Mus musculus Q9CQ90, Uncharacterized protein C9orf85 homolog

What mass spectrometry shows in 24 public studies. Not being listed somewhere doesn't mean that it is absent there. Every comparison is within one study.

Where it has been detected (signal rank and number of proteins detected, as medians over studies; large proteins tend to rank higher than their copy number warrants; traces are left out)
spinal cord stem cell cultures  no. 1700 of 7700 (1 study)
Ba/F3 cells  no. 3100 of 4900 (1 study)
CD4+ T cells  no. 3600 of 6100 (1 study)
retina  no. 4000 of 7300 (1 study)
embryonic stem cells  no. 3600 of 5700 (2 studies, 2600 to 4700)
B cells  no. 4400 of 6800 (2 studies, 4000 to 4700)
embryonic fibroblasts  no. 5100 of 9000 (1 study)
Th2 cells  no. 4700 of 7200 (1 study)
posterior presomitic mesoderm  no. 4900 of 7400 (1 study)
somites  no. 5200 of 7800 (1 study)
T cells  no. 5100 of 7400 (1 study)
anterior presomitic mesoderm  no. 5300 of 7800 (1 study)
BV-2 cells  no. 5500 of 8100 (1 study)
CD8+ T cells  no. 5500 of 7900 (1 study)
glomeruli  no. 6600 of 9700 (1 study)
liver  no. 7300 of 11000 (1 study)

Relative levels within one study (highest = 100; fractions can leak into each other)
fractions of neural stem cells: cytosol 100, whole 63, nucleus 31

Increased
mouse C3H10T1/2 cells | Acly shRNA knockdown vs control | 2.2x (n=3)
CD8+ T cells from wild-type mice | CD3/CD28 stimulation for 48 h vs not stimulated, Foxk1 knockout | 1.8x (n=4)
sorted male germ cells from mouse testis | zygotene vs leptotene spermatocytes | 1.6x (n=3)
sorted male germ cells from mouse testis | early pachytene vs zygotene spermatocytes | 1.5x (n=3)

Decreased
primary B cells from mouse lymph nodes | activated vs naive | 11x (n=3)
CD19+ B cells sorted from lymph nodes of adult C57BL/6 mice | LPS and IL-4 (24 h) vs naive | 1.8x (n=3)
B cells purified from lymph nodes of adult C57BL/6 mice | anti-CD40 (40 h) vs naive | 1.7x (n=3)
mouse embryonic fibroblasts and early iPSC colonies during reprogramming with Yamanaka factors | CYLD-deficient vs wild-type, day 3 of reprogramming | 2.6x (n=3)
mouse EPP2 pancreatic cancer cells with doxycycline-induced Cas9 | Elp3 knockout vs control, both with 50 nM rapamycin | 1.7x (n=5)
mouse MH22a hepatoma cells | tirapazamine-resistant subline (kept in 5 µM tirapazamine) vs parental line | 1.4x (n=3)

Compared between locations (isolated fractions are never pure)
Mus musculus | Lgr5-high cells vs Lgr5-low cells | 3x higher (n=12)
mouse neural stem cells | nucleus vs whole cell input | 2.1x lower (n=4)
mouse neural stem cells | nucleus vs cytosol | 3.3x lower (n=4)